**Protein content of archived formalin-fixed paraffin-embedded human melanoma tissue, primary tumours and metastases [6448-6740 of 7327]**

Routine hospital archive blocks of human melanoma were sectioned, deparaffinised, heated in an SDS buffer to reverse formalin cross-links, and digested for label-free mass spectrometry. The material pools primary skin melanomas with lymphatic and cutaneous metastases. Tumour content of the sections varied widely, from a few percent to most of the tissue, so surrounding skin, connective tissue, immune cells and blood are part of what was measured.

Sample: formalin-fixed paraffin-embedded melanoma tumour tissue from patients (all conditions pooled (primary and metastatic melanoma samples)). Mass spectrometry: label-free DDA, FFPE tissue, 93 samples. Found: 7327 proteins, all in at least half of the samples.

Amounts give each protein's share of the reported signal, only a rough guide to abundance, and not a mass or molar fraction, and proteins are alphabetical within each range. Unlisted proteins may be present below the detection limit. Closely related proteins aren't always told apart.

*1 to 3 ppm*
  AATF Protein AATF
  ABTB2 Ankyrin repeat and BTB/POZ domain-containing protein 2
  ACAD11 Acyl-CoA dehydrogenase family member 11
  ACOT1 Acyl-coenzyme A thioesterase 1
  ADCK1 AarF domain-containing protein kinase 1
  ALG12 Dol-P-Man:Man(7)GlcNAc(2)-PP-Dol alpha-1,6-mannosyltransferase
  AMZ2 Archaemetzincin-2
  ANAPC4 Anaphase-promoting complex subunit 4
  AP5B1 AP-5 complex subunit beta-1
  APTX Aprataxin
  ARHGEF10 Rho guanine nucleotide exchange factor 10
  ARL6 ADP-ribosylation factor-like protein 6
  ARRDC1 Arrestin domain-containing protein 1
  ATAD2 ATPase family AAA domain-containing protein 2
  ATP11C Phospholipid-transporting ATPase IG
  ATP6V0A4 V-type proton ATPase 116 kDa subunit a 4
  ATRAID All-trans retinoic acid-induced differentiation factor
  BET1L BET1-like protein
  BICDL2 BICD family-like cargo adapter 2
  BIN3 Bridging integrator 3
  BOLA3 BolA-like protein 3
  BORCS5 BLOC-1-related complex subunit 5
  BSCL2 Seipin
  BTN2A1 Butyrophilin subfamily 2 member A1
  C1GALT1 Glycoprotein-N-acetylgalactosamine 3-beta-galactosyltransferase 1
  C1RL Complement C1r subcomponent-like protein
  CAND2 Cullin-associated NEDD8-dissociated protein 2
  CASP10 Caspase-10
  CCDC137 Coiled-coil domain-containing protein 137
  CCDC97 Coiled-coil domain-containing protein 97
  CCNB1 G2/mitotic-specific cyclin-B1
  CCR7 C-C chemokine receptor type 7
  CD3G T-cell surface glycoprotein CD3 gamma chain
  CD79A B-cell antigen receptor complex-associated protein alpha chain
  CD84 SLAM family member 5
  CDK16 Cyclin-dependent kinase 16
  CLCN5 H(+)/Cl(-) exchange transporter 5
  CMC4 Cx9C motif-containing protein 4
  CNFN Cornifelin
  CNTN1 Contactin-1
  COBLL1 Cordon-bleu protein-like 1
  COCH Cochlin
  COMMD1 COMM domain-containing protein 1
  COMMD8 COMM domain-containing protein 8
  COX18 Cytochrome c oxidase assembly protein COX18, mitochondrial
  CTU1 Cytoplasmic tRNA 2-thiolation protein 1
  CTU2 Cytoplasmic tRNA 2-thiolation protein 2
  CXCL8 Interleukin-8
  CYP1B1 Cytochrome P450 1B1
  CYP2S1 Cytochrome P450 2S1
  DEGS1 Sphingolipid delta(4)-desaturase DES1
  DFFB DNA fragmentation factor subunit beta
  DGKZ Diacylglycerol kinase zeta
  DHX33 ATP-dependent RNA helicase DHX33
  DIPK2A Divergent protein kinase domain 2A
  DNA2 DNA replication ATP-dependent helicase/nuclease DNA2
  DNAH8 Dynein axonemal heavy chain 8
  DPYS Dihydropyrimidinase
  DYM Dymeclin
  DYNLT3 Dynein light chain Tctex-type 3
  EBF2 Transcription factor COE2
  ECHDC2 Enoyl-CoA hydratase domain-containing protein 2, mitochondrial
  ENPP1 Ectonucleotide pyrophosphatase/phosphodiesterase family member 1
  ESF1 ESF1 homolog
  ETV6 Transcription factor ETV6
  F11 Coagulation factor XI
  FAM76A Protein FAM76A
  FAT2 Protocadherin Fat 2
  FBXL20 F-box/LRR-repeat protein 20
  FBXW9 F-box/WD repeat-containing protein 9
  FCF1 rRNA-processing protein FCF1 homolog
  FERMT1 Fermitin family homolog 1
  FILIP1L Filamin A-interacting protein 1-like
  FOXP1 Forkhead box protein P1
  FRG1 Protein FRG1
  FSTL1 Follistatin-related protein 1
  GABARAP Gamma-aminobutyric acid receptor-associated protein
  GDPGP1 GDP-D-glucose phosphorylase 1
  GFPT2 Glutamine--fructose-6-phosphate aminotransferase [isomerizing] 2
  GFRA1 GDNF family receptor alpha-1
  GIGYF1 GRB10-interacting GYF protein 1
  GMEB2 Glucocorticoid modulatory element-binding protein 2
  GOLGA7 Golgin subfamily A member 7
  GPATCH11 G patch domain-containing protein 11
  GPATCH4 G patch domain-containing protein 4
  GPR137B Integral membrane protein GPR137B
  GPR155 Lysosomal cholesterol signaling protein
  GPSM3 G-protein-signaling modulator 3
  GSDMC Gasdermin-C
  GSPT2 Eukaryotic peptide chain release factor GTP-binding subunit ERF3B
  GTPBP8 GTP-binding protein 8
  GZMH Granzyme H
  HAPLN2 Hyaluronan and proteoglycan link protein 2
  HAUS5 HAUS augmin-like complex subunit 5
  HAUS6 HAUS augmin-like complex subunit 6
  HEATR6 HEAT repeat-containing protein 6
  HIGD1A HIG1 domain family member 1A, mitochondrial
  HOGA1 4-hydroxy-2-oxoglutarate aldolase, mitochondrial
  HSCB Iron-sulfur cluster co-chaperone protein HscB
  IFI44 Interferon-induced protein 44
  IFT74 Intraflagellar transport protein 74 homolog
  IGFBP3 Insulin-like growth factor-binding protein 3
  IGHV1-2 Immunoglobulin heavy variable 1-2
  IGHV3-73 Immunoglobulin heavy variable 3-73
  IGKV1-12 Immunoglobulin kappa variable 1-12
  IGKV1-37 Probable non-functional immunoglobulinn kappa variable 1-37
  IGKV2-30 Immunoglobulin kappa variable 2-30
  IGKV2D-29 Immunoglobulin kappa variable 2D-29
  IL37 Interleukin-37
  IMUP Immortalization up-regulated protein
  INPP5K Inositol polyphosphate 5-phosphatase K
  IPO13 Importin-13
  ISCA1 Iron-sulfur cluster assembly 1 homolog, mitochondrial
  ISY1 Pre-mRNA-splicing factor ISY1 homolog
  ITGB7 Integrin beta-7
  JAK2 Tyrosine-protein kinase JAK2
  JTB Protein JTB
  KCNAB3 Voltage-gated potassium channel subunit beta-3
  KHDC4 KH homology domain-containing protein 4
  KIAA0930 Uncharacterized protein KIAA0930
  KIAA1143 Uncharacterized protein KIAA1143
  KIDINS220 Kinase D-interacting substrate of 220 kDa
  KIFC1 Kinesin-like protein KIFC1
  KNOP1 Lysine-rich nucleolar protein 1
  KRT37 Keratin, type I cuticular Ha7
  KRT72 Keratin, type II cytoskeletal 72
  KRTAP1-5 Keratin-associated protein 1-5
  LEF1 Lymphoid enhancer-binding factor 1
  LIMCH1 LIM and calponin homology domains-containing protein 1
  LONP2 Lon protease homolog 2, peroxisomal
  LRRC41 Leucine-rich repeat-containing protein 41
  LRRC58 Leucine-rich repeat-containing protein 58
  LRRN4CL LRRN4 C-terminal-like protein
  LY6G6C Lymphocyte antigen 6 complex locus protein G6c
  MAB21L4 Protein mab-21-like 4
  MACO1 Macoilin
  MAFB Transcription factor MafB
  MAFF Transcription factor MafF
  MAMDC2 MAM domain-containing protein 2
  MAP3K11 Mitogen-activated protein kinase kinase kinase 11
  MBOAT1 Membrane-bound glycerophospholipid O-acyltransferase 1
  MCEE Methylmalonyl-CoA epimerase, mitochondrial
  MDK Midkine
  ME3 NADP-dependent malic enzyme, mitochondrial
  MEST Mesoderm-specific transcript homolog protein
  MGA MAX gene-associated protein
  MINPP1 Multiple inositol polyphosphate phosphatase 1
  MLIP Muscular LMNA-interacting protein
  MLLT1 Protein ENL
  MLST8 Target of rapamycin complex subunit LST8
  MMGT1 ER membrane protein complex subunit 5
  MPP2 MAGUK p55 subfamily member 2
  MRAS Ras-related protein M-Ras
  MSRB3 Methionine-R-sulfoxide reductase B3
  MUSTN1 Musculoskeletal embryonic nuclear protein 1
  MXRA8 Matrix remodeling-associated protein 8
  MYO1H Unconventional myosin-Ih
  NABP2 SOSS complex subunit B1
  NAV1 Neuron navigator 1
  NEK6 Serine/threonine-protein kinase Nek6
  NEPRO Nucleolus and neural progenitor protein
  NFATC2IP NFATC2-interacting protein
  NFKBIB NF-kappa-B inhibitor beta
  NHLRC3 NHL repeat-containing protein 3
  NKAP NF-kappa-B-activating protein
  NKIRAS2 NF-kappa-B inhibitor-interacting Ras-like protein 2
  NME6 Nucleoside diphosphate kinase 6
  NMES1 Normal mucosa of esophagus-specific gene 1 protein
  NOTCH2 Neurogenic locus notch homolog protein 2
  NPM3 Nucleoplasmin-3
  NVL Nuclear valosin-containing protein-like
  OAF Out at first protein homolog
  ORC3 Origin recognition complex subunit 3
  OSBPL11 Oxysterol-binding protein-related protein 11
  PACC1 Proton-activated chloride channel
  PAEP Glycodelin
  PAPPA Pappalysin-1
  PDZD11 PDZ domain-containing protein 11
  PER1 Period circadian protein homolog 1
  PEX1 Peroxisomal ATPase PEX1
  PI16 Peptidase inhibitor 16
  PIGR Polymeric immunoglobulin receptor
  PIGU GPI-anchor transamidase component PIGU
  PIK3C2A Phosphatidylinositol 4-phosphate 3-kinase C2 domain-containing subunit alpha
  PINX1 PIN2/TERF1-interacting telomerase inhibitor 1
  PLIN5 Perilipin-5
  PM20D2 Xaa-Arg dipeptidase
  PMF1 Polyamine-modulated factor 1
  PODXL Podocalyxin
  POLD3 DNA polymerase delta subunit 3
  POLG2 DNA polymerase subunit gamma-2
  PPCDC Phosphopantothenoylcysteine decarboxylase
  PRAG1 Inactive tyrosine-protein kinase PRAG1
  PRAME Melanoma antigen preferentially expressed in tumors
  PRB3 Basic salivary proline-rich protein 3
  PRKAB1 5'-AMP-activated protein kinase subunit beta-1
  PRUNE2 Protein prune homolog 2
  PTBP2 Polypyrimidine tract-binding protein 2
  PTCD1 Pentatricopeptide repeat-containing protein 1, mitochondrial
  PTPRG Receptor-type tyrosine-protein phosphatase gamma
  RAB20 Ras-related protein Rab-20
  RACGAP1 Rac GTPase-activating protein 1
  RAI1 Retinoic acid-induced protein 1
  RAP1GAP Rap1 GTPase-activating protein 1
  RAP2A Ras-related protein Rap-2a
  RARRES1 Retinoic acid receptor responder protein 1
  RBM19 Probable RNA-binding protein 19
  RBM33 RNA-binding protein 33
  RBP7 Retinoid-binding protein 7
  RBPJ Recombining binding protein suppressor of hairless
  RECK Reversion-inducing cysteine-rich protein with Kazal motifs
  REXO4 RNA exonuclease 4
  RIOK1 Serine/threonine-protein kinase RIO1
  RMND5A E3 ubiquitin-protein transferase RMND5A
  RNF113A E3 ubiquitin-protein ligase RNF113A
  RNGTT mRNA-capping enzyme
  RPF1 Ribosome production factor 1
  RPS6KA2 Ribosomal protein S6 kinase alpha-2
  RPS6KB2 Ribosomal protein S6 kinase beta-2
  SACS Sacsin
  SDHAF2 Succinate dehydrogenase assembly factor 2, mitochondrial
  SELENOO Protein adenylyltransferase SelO, mitochondrial
  SENP3 Sentrin-specific protease 3
  SETX Probable helicase senataxin
  SFRP4 Secreted frizzled-related protein 4
  SFSWAP Splicing factor, suppressor of white-apricot homolog
  SH3D19 SH3 domain-containing protein 19
  SLC12A7 Solute carrier family 12 member 7
  SLC30A5 Proton-coupled zinc antiporter SLC30A5
  SLX9 Ribosome biogenesis protein SLX9 homolog
  SMARCAD1 SWI/SNF-related matrix-associated actin-dependent regulator of chromatin subfamily A containing DEAD/H box 1
  SMPDL3A Cyclic GMP-AMP phosphodiesterase SMPDL3A
  SMPDL3B Acid sphingomyelinase-like phosphodiesterase 3b
  SPARCL1 SPARC-like protein 1
  SPECC1L Cytospin-A
  SPG11 Spatacsin
  SPHK1 Sphingosine kinase 1
  SPRR3 Small proline-rich protein 3
  SRR Serine racemase
  ST14 Suppressor of tumorigenicity 14 protein
  STAP1 Signal-transducing adaptor protein 1
  STEEP1 STING ER exit protein
  STK17B Serine/threonine-protein kinase 17B
  SULT1C2 Sulfotransferase 1C2
  SUMF1 Formylglycine-generating enzyme
  SURF2 Surfeit locus protein 2
  SYCE1 Synaptonemal complex central element protein 1
  TAF5 Transcription initiation factor TFIID subunit 5
  TAF6 Transcription initiation factor TFIID subunit 6
  TARS3 Threonine--tRNA ligase 2, cytoplasmic
  TEX2 Testis-expressed protein 2
  TFB1M Dimethyladenosine transferase 1, mitochondrial
  TM7SF3 Transmembrane 7 superfamily member 3
  TMEM120A Transmembrane protein 120A
  TMEM222 Transmembrane protein 222
  TMEM87B Transmembrane protein 87B
  TMOD2 Tropomodulin-2
  TNIP2 TNFAIP3-interacting protein 2
  TNNT3 Troponin T, fast skeletal muscle
  TPD52L1 Tumor protein D53
  TPX2 Targeting protein for Xklp2
  TRAF6 TNF receptor-associated factor 6
  TRARG1 Trafficking regulator of GLUT4 1
  TRIM27 Zinc finger protein RFP
  TRIM63 E3 ubiquitin-protein ligase TRIM63
  TRMT61B tRNA (adenine(58)-N(1))-methyltransferase, mitochondrial
  TTC39B Tetratricopeptide repeat protein 39B
  TTC9C Tetratricopeptide repeat protein 9C
  TUBA3D Tubulin alpha-3D chain
  UBAC1 Ubiquitin-associated domain-containing protein 1
  UBE2S Ubiquitin-conjugating enzyme E2 S
  UBL7 Ubiquitin-like protein 7
  UBP1 Upstream-binding protein 1
  UBR2 E3 ubiquitin-protein ligase UBR2
  UBTD1 Ubiquitin domain-containing protein 1
  UHRF2 E3 ubiquitin-protein ligase UHRF2
  UIMC1 BRCA1-A complex subunit RAP80
  UNC119 Protein unc-119 homolog A
  UNG Uracil-DNA glycosylase
  UPF3B Regulator of nonsense transcripts 3B
  URM1 Ubiquitin-related modifier 1
  VPS37B Vacuolar protein sorting-associated protein 37B
  VSIG8 V-set and immunoglobulin domain-containing protein 8
  VSIR V-type immunoglobulin domain-containing suppressor of T-cell activation
  VSNL1 Visinin-like protein 1
  WDR45B WD repeat domain phosphoinositide-interacting protein 3
  WDR59 GATOR2 complex protein WDR59
  XIAP E3 ubiquitin-protein ligase XIAP
  YTHDF1 YTH domain-containing family protein 1
  ZG16B Pancreatic adenocarcinoma up-regulated factor
  ZNF428 Zinc finger protein 428
  ZNF512B Zinc finger protein 512B
  ZNRF2 E3 ubiquitin-protein ligase ZNRF2